# Trypanosoma cruzi TCDM_09151 (Uncharacterized protein)

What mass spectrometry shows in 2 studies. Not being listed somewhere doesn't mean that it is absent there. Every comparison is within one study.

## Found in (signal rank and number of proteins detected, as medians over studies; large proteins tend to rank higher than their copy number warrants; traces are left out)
  cultured cells (Trypanosoma cruzi with Rattus norvegicus): no. 1100 of 3100 (1 study)
  cultured cells: no. 1500 of 3400 (2 studies, 1300 to 1700)

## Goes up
  metacyclic trypomastigotes vs epimastigotes — Trypanosoma cruzi Sylvio X10 metacyclic trypomastigotes purified from culture vs Trypanosoma cruzi Sylvio X10 epimastigotes from axenic culture — 6.6× (n=4)
  cell-derived trypomastigotes vs epimastigotes — Trypanosoma cruzi Sylvio X10 cell culture-derived trypomastigotes from infected H9-C2 cardiomyocyte cultures vs Trypanosoma cruzi Sylvio X10 epimastigotes from axenic culture — 7.9× (n=4)